RNA cytidine acetyltransferase (NAT10) in Homo sapiens [Q9H0A0] (entries 1 to 229 of 919)

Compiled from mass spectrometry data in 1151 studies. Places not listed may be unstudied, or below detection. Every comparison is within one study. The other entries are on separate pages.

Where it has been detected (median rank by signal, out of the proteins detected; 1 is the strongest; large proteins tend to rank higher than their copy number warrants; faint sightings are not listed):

  HEL cells; rank 85 of 5500 (1 study)
  D283 Med cells; rank 170 of 9600 (1 study)
  NALM-6 cells; rank 190 of 8100 (1 study)
  MEL202 R625G-DEG cells; rank 240 of 7900 (1 study)
  SF188 cells; rank 140 of 2800 (1 study)
  N/TERT-1 keratinocytes; rank 230 of 6900 (1 study)
  KYSE-270 cells; rank 260 of 8300 (1 study)
  CHME3 cells; rank 180 of 3800 (1 study)
  T2 cells; rank 220 of 4700 (1 study)
  A549 cells (Homo sapiens with Human adenovirus C serotype 5); rank 250 of 5600 (1 study)
  osteosarcoma cells; rank 300 of 7100 (1 study)
  Patu-T cells; rank 190 of 2800 (1 study)
  cervical squamous cell carcinoma cells; rank 290 of 6300 (1 study)
  NCI-H1568 cells; rank 320 of 7200 (1 study)
  293T cells (Homo sapiens with Severe acute respiratory syndrome coronavirus 2); rank 330 of 7600 (1 study)
  A549 cells (Homo sapiens with Simian adenovirus Y25 with Severe acute respiratory syndrome coronavirus 2); rank 310 of 6400 (1 study)
  LP-1 cells; rank 360 of 8100 (1 study)
  TIG-3 cells; rank 330 of 6700 (1 study)
  THP-1 macrophages (Homo sapiens with Vaccinia virus); rank 340 of 7200 (1 study)
  KBM-7 cells; rank 350 of 7500 (1 study)
  OECM-1 cells; rank 340 of 6700 (1 study)
  GP2d cells; rank 330 of 6200 (1 study)
  OCI-Ly1 cells; rank 370 of 7900 (1 study)
  SU.86.86 cells; rank 370 of 7900 (1 study)
  colon cancer cells; rank 330 of 6100 (1 study)
  TEX cells; rank 350 of 6800 (1 study)
  A673 cells; rank 340 of 5900 (2 studies, 220 to 460)
  giant cell tumor of bone cells; rank 380 of 7000 (1 study)
  iPS cells; rank 260 of 3400 (5 studies, 250 to 800)
  cancer cell lines; rank 390 of 6900 (2 studies, 190 to 600)
  MCF7 and T47D cells; rank 410 of 7400 (1 study)
  fibroblasts (Homo sapiens with Human betaherpesvirus 5); rank 400 of 6900 (1 study)
  JeKo-1 cells; rank 370 of 5500 (1 study)
  HaCaT cells (Homo sapiens with Human alphaherpesvirus 1); rank 380 of 5800 (1 study)
  OPM-2 cells; rank 460 of 8100 (1 study)
  ME-1 cells; rank 390 of 5800 (1 study)
  gastric cancer cell lines; rank 440 of 7500 (1 study)
  acute myeloid leukemia cells; rank 340 of 4300 (1 study)
  LS180 cells; rank 550 of 11000 (1 study)
  embryoid bodies; rank 450 of 7200 (1 study)
  PEO1 cells; rank 420 of 6300 (1 study)
  SW480 and SW620 cells; rank 330 of 3700 (1 study)
  PSN1 cells; rank 510 of 8900 (1 study)
  cultured breast cell line; rank 450 of 6900 (1 study)
  1BR3-hTERT cells; rank 470 of 7400 (1 study)
  CHP-212 cells; rank 240 of 1900 (1 study)
  KG-1 cells; rank 440 of 6000 (1 study)
  RS4;11 cells; rank 430 of 5800 (1 study)
  HBLAK cells; rank 280 of 2400 (1 study)
  KG-1a cells; rank 450 of 6000 (1 study)
  K029A cells; rank 470 of 6600 (1 study)
  PLB-985 cells; rank 450 of 5900 (1 study)
  SCC13 cells; rank 380 of 4400 (1 study)
  KMS-34 cells; rank 400 of 4700 (1 study)
  Ewing sarcoma xenograft tumors (Homo sapiens with Mus musculus); rank 440 of 5600 (1 study)
  MDA-MB-231-LM2 cells; rank 440 of 5600 (1 study)
  293T cells; rank 440 of 5400 (2 studies, 330 to 540)
  urothelial cells (Homo sapiens with BK polyomavirus); rank 520 of 7500 (1 study)
  HEK293T cells (Homo sapiens with Severe acute respiratory syndrome coronavirus 2); rank 430 of 5200 (1 study)
  lymphoblastoid cells; rank 360 of 3600 (2 studies, 290 to 440)
  urothelial tumoroids; rank 370 of 3800 (1 study)
  urothelial cells; rank 520 of 7500 (1 study)
  VM-Cub-1 cells; rank 300 of 2400 (1 study)
  iPSC-derived neuronal cells; rank 530 of 7600 (1 study)
  RC-K8 cells; rank 540 of 7800 (1 study)
  OMM2.3 cells; rank 350 of 3300 (1 study)
  Panc 10.05 cells; rank 460 of 5500 (1 study)
  LM2 cells; rank 530 of 7400 (1 study)
  Hep3B2.1-7 cells; rank 500 of 6600 (1 study)
  OV231 cells; rank 530 of 7200 (1 study)
  SNU-C5 cells (Homo sapiens with Escherichia coli); rank 600 of 9100 (1 study)
  Huh7 cells (Homo sapiens with MERS coronavirus); rank 520 of 6900 (1 study)
  ovarian clear cell carcinoma cells; rank 490 of 6100 (1 study)
  A549-hACE2 cells (Homo sapiens with Severe acute respiratory syndrome coronavirus 2); rank 520 of 6700 (1 study)
  HAP1 cells; rank 540 of 7000 (12 studies, middle half 230 to 670)
  MM6 cells; rank 490 of 5900 (1 study)
  embryonic stem cells; rank 540 of 7100 (6 studies, 210 to 1600)
  SD-1 cells; rank 490 of 5700 (1 study)
  MOLT-4 cells; rank 490 of 5600 (2 studies, 450 to 520)
  RKO cells; rank 470 of 5200 (9 studies, middle half 300 to 540)
  HMC3 cells; rank 590 of 8100 (2 studies, 560 to 620)
  U1 cells (Homo sapiens with Human immunodeficiency virus 1); rank 530 of 6400 (1 study)
  SIG-M5 cells; rank 510 of 5800 (1 study)
  A549-hACE2 cells; rank 550 of 6700 (1 study)
  cultured cancer cells; rank 620 of 8300 (1 study)
  NCI-H929 cells; rank 620 of 8500 (1 study)
  Kasumi-1 cells; rank 450 of 4500 (3 studies, 290 to 820)
  HD-MB03 cells; rank 450 of 4300 (2 studies, 210 to 680)
  HepAD38 cells; rank 450 of 4400 (1 study)
  Burkitt lymphoma tumor; rank 480 of 4900 (1 study)
  HL-60 cells; rank 470 of 4600 (6 studies, 270 to 1300)
  A549-ACE2 cells; rank 520 of 5700 (3 studies, 210 to 1100)
  KM12SM cells; rank 580 of 6700 (1 study)
  A549-ACE2 cells (Homo sapiens with Severe acute respiratory syndrome coronavirus 2); rank 530 of 5700 (3 studies, 220 to 1200)
  OCI-AML2 cells; rank 510 of 5200 (2 studies, 380 to 640)
  HSC-6 cells; rank 400 of 3200 (1 study)
  SKM-1 cells; rank 550 of 6000 (1 study)
  SUM159PT cells; rank 540 of 5600 (5 studies, 350 to 990)
  SNU-423 cells; rank 590 of 6600 (1 study)
  SNU-C5 cells; rank 650 of 8000 (1 study)
  RH36 cells; rank 480 of 4300 (1 study)
  SUIT-2.028 cells; rank 310 of 1700 (1 study)
  KM12L4a cells; rank 560 of 5600 (1 study)
  JJN-3 cells; rank 690 of 8400 (1 study)
  proximal tubular epithelial cells; rank 600 of 6400 (1 study)
  EOL-1 cells; rank 580 of 5900 (1 study)
  HCCLM3 cells; rank 580 of 5800 (1 study)
  HCT116 cells; rank 550 of 5100 (34 studies, middle half 410 to 690)
  bile duct; rank 530 of 4600 (1 study)
  QBI-293 cells; rank 650 of 7000 (1 study)
  low-grade serous ovarian cancer cells; rank 460 of 3400 (1 study)
  Mono-Mac-6 cells; rank 610 of 6000 (1 study)
  NIH:OVCAR-3 cells; rank 560 of 4900 (1 study)
  Calu-3 cells; rank 690 of 7400 (2 studies, 250 to 1100)
  1321N1 cells; rank 840 of 11000 (1 study)
  Flp-In T-REx 293 cells; rank 740 of 8300 (1 study)
  SW620 cells; rank 570 of 5000 (6 studies, 430 to 710)
  SK-BR-3 cells; rank 600 of 5600 (3 studies, 510 to 1100)
  Flp-In 293 cells; rank 710 of 7700 (1 study)
  UM-UC-3 cells; rank 520 of 4100 (2 studies, 410 to 640)
  MDA-MB-468 cells; rank 610 of 5600 (5 studies, 410 to 1100)
  KM12 cells; rank 610 of 5500 (2 studies, 560 to 650)
  SW480 cells; rank 660 of 6500 (9 studies, middle half 520 to 880)
  iPSC-derived cardiac cells; rank 690 of 6800 (1 study)
  KM12C cells; rank 680 of 6800 (1 study)
  SET-2 cells; rank 640 of 5900 (1 study)
  HFFF2 cells (Homo sapiens with Human betaherpesvirus 5); rank 690 of 6800 (1 study)
  LS1034 cells; rank 740 of 7900 (1 study)
  SK-N-BE(2) cells (Homo sapiens with Human alphaherpesvirus 3); rank 630 of 5600 (1 study)
  UT-7 cells; rank 650 of 5900 (1 study)
  Expi293F cells; rank 490 of 3400 (1 study)
  Caco-2 cells; rank 610 of 5200 (5 studies, 410 to 1300)
  RD cells (Homo sapiens with Enterovirus A71); rank 440 of 2600 (1 study)
  induced pluripotent stem cells; rank 720 of 7000 (20 studies, middle half 560 to 980)
  Huh7 cells (Homo sapiens with SARS coronavirus); rank 700 of 6500 (1 study)
  SW1990 cells; rank 730 of 7000 (1 study)
  OCI-AML5 cells; rank 670 of 5900 (1 study)
  peripheral blood leukemia cells; rank 660 of 5600 (3 studies, 660 to 820)
  Calu-3 cells (Homo sapiens with Severe acute respiratory syndrome coronavirus 2); rank 760 of 7400 (4 studies, 380 to 1600)
  PL-21 cells; rank 670 of 5700 (1 study)
  mesangial cells; rank 730 of 6800 (1 study)
  K562 cells; rank 680 of 5900 (24 studies, middle half 480 to 1200)
  BT-20 cells; rank 800 of 8100 (1 study)
  MDA-MB-435 cells; rank 400 of 2000 (1 study)
  RD cells; rank 780 of 7700 (2 studies, 430 to 1100)
  OV81.2 cells; rank 760 of 7200 (1 study)
  tumor pericytes; rank 670 of 5600 (1 study)
  naive pluripotent stem cells; rank 590 of 4300 (1 study)
  T-REx-293 cells; rank 760 of 7100 (2 studies, 710 to 820)
  renal proximal tubular epithelial cells (Homo sapiens with BK polyomavirus); rank 790 of 7500 (1 study)
  Jurkat cells; rank 730 of 6300 (16 studies, middle half 570 to 1100)
  renal proximal tubular epithelial cells; rank 790 of 7500 (1 study)
  lymphoma cell lines; rank 880 of 9100 (1 study)
  prostate cancer cells; rank 770 of 7100 (3 studies, 460 to 1100)
  HEL92.1.7 cells; rank 700 of 5800 (1 study)
  peripheral blood AML blasts; rank 690 of 5500 (1 study)
  SW1710 cells; rank 460 of 2500 (1 study)
  RT-112 cells; rank 470 of 2600 (1 study)
  LM3 cells; rank 680 of 5300 (1 study)
  fibroblasts (Homo sapiens with human cytomegalovirus); rank 760 of 6600 (1 study)
  ES-2 cells; rank 660 of 4800 (1 study)
  cancer-associated fibroblasts; rank 780 of 6700 (2 studies, 670 to 890)
  SCC-25 cells; rank 550 of 3300 (1 study)
  U2OS cells; rank 670 of 4800 (20 studies, middle half 410 to 1100)
  Huh7 cells (Homo sapiens with Severe acute respiratory syndrome coronavirus 2); rank 740 of 5900 (2 studies, 380 to 1100)
  osteoblasts; rank 820 of 7100 (1 study)
  pluripotent stem cells; rank 730 of 5600 (1 study)
  CD34+ bone marrow cells; rank 620 of 4100 (1 study)
  A549 cells (Homo sapiens with Influenza A virus); rank 820 of 7100 (4 studies, 350 to 1600)
  MelJuSo cells; rank 700 of 5000 (2 studies, 660 to 740)
  HT-29 cells; rank 840 of 7100 (6 studies, 370 to 1300)
  OCI-AML3 cells; rank 660 of 4300 (3 studies, 390 to 760)
  Caco-2 cells (Homo sapiens with Severe acute respiratory syndrome coronavirus 2); rank 720 of 5100 (4 studies, 390 to 900)
  trophectoderm-like cells; rank 940 of 8600 (1 study)
  MIA PaCa-2 cells; rank 740 of 5200 (11 studies, middle half 630 to 1300)
  embryo; rank 350 of 1200 (1 study)
  MRC-5 cells (Homo sapiens with Simian adenovirus Y25 with Severe acute respiratory syndrome coronavirus 2); rank 790 of 5900 (1 study)
  OE33 cells; rank 700 of 4600 (2 studies, 460 to 930)
  A549 cells (Homo sapiens with Influenza B virus); rank 750 of 5300 (1 study)
  KCNR cells; rank 960 of 8700 (1 study)
  RMG-1 cells; rank 520 of 2500 (1 study)
  U937 cells; rank 760 of 5400 (6 studies, 460 to 1500)
  kidney tubular epithelial cells; rank 1000 of 9200 (1 study)
  A375 cells; rank 800 of 5900 (14 studies, middle half 630 to 1200)
  MOLM-13 cells; rank 730 of 4800 (4 studies, 560 to 1200)
  OVCAR-3 cells; rank 900 of 7300 (3 studies, 580 to 1400)
  CD34+ hematopoietic stem/progenitor cells; rank 880 of 7000 (1 study)
  LNCaP cells; rank 740 of 5000 (8 studies, middle half 640 to 1200)
  HFFF-TERT fibroblasts; rank 880 of 6900 (2 studies, 800 to 950)
  urothelial tumor cells; rank 650 of 3700 (1 study)
  SW1463 cells; rank 1000 of 8600 (1 study)
  HFFF-TERT fibroblasts (Homo sapiens with Vaccinia virus); rank 900 of 6900 (2 studies, 810 to 980)
  AML blasts; rank 820 of 5800 (2 studies, 780 to 860)
  NB4 cells; rank 760 of 4900 (2 studies, 640 to 880)
  colorectal cancer organoids; rank 860 of 6200 (3 studies, 180 to 1700)
  PEER cells; rank 630 of 3400 (1 study)
  HUVEC-CS cells; rank 840 of 5900 (1 study)
  SKOV3-IP1 cells; rank 870 of 6300 (1 study)
  HEK293T cells; rank 800 of 5300 (46 studies, middle half 530 to 1200)
  H460 cells; rank 760 of 4800 (2 studies, 580 to 950)
  NB1 cells; rank 1000 of 8300 (2 studies, 770 to 1200)
  CCRF-CEM cells; rank 670 of 3600 (1 study)
  BLM cells; rank 980 of 7700 (1 study)
  dermal microvascular endothelial cells; rank 920 of 6700 (2 studies, 770 to 1100)
  stem cell-derived cerebral organoids; rank 840 of 5600 (1 study)
  liver sinusoidal endothelial cells; rank 930 of 6800 (1 study)
  WM239A cells; rank 960 of 7200 (1 study)
  451Lu cells; rank 710 of 4000 (1 study)
  HFFF-TERT fibroblasts (Homo sapiens with human cytomegalovirus); rank 870 of 5800 (1 study)
  GAMG cells; rank 960 of 7000 (2 studies, 720 to 1200)
  HPB-ALL cells; rank 650 of 3200 (1 study)
  CD8+ CAR-T cells; rank 920 of 6400 (1 study)
  HT-1080 cells; rank 820 of 5000 (5 studies, 530 to 2800)
  neuroblastoma cells; rank 720 of 3800 (1 study)
  T24 cells; rank 880 of 5700 (3 studies, 520 to 960)
  iPSC-derived neural cells; rank 1100 of 8300 (1 study)
  CD4+CCR6+ T cells; rank 820 of 5000 (1 study)
  ML-2 cells; rank 890 of 5800 (1 study)
  pancreatic cancer cells; rank 930 of 6300 (3 studies, 55 to 1800)
  H4 cells; rank 840 of 5100 (1 study)
  A431/CCKBR cells; rank 700 of 3500 (1 study)
  HBEC3-KT cells; rank 810 of 4600 (1 study)
  HFFF-TERT fibroblasts (Homo sapiens with Human betaherpesvirus 5); rank 1000 of 7000 (2 studies, 970 to 1000)
  CHLA-266 cells; rank 630 of 2700 (1 study)
  IGROV1 cells; rank 860 of 5200 (1 study)
  EA.hy926 cells; rank 1100 of 7900 (2 studies, 600 to 1500)
  MV4-11 cells; rank 960 of 6300 (6 studies, 500 to 1300)
  HPAC cells; rank 950 of 6100 (1 study)
  T-ALL cells; rank 840 of 4800 (2 studies, 830 to 840)